Title: C4B63_42g196 (Uncharacterized protein) in Trypanosoma cruzi

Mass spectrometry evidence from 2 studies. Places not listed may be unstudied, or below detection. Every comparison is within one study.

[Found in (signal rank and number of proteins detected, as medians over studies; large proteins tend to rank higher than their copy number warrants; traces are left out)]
- cultured cells (Trypanosoma cruzi with Rattus norvegicus) — no. 610 of 3100 (1 study)
- cultured cells — no. 970 of 3200 (1 study)
- trypomastigotes — no. 1200 of 2300 (1 study)

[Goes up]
- Trypanosoma cruzi Sylvio X10 metacyclic trypomastigotes purified from culture vs Trypanosoma cruzi Sylvio X10 epimastigotes from axenic culture | metacyclic trypomastigotes vs epimastigotes | 4.3x (n=4)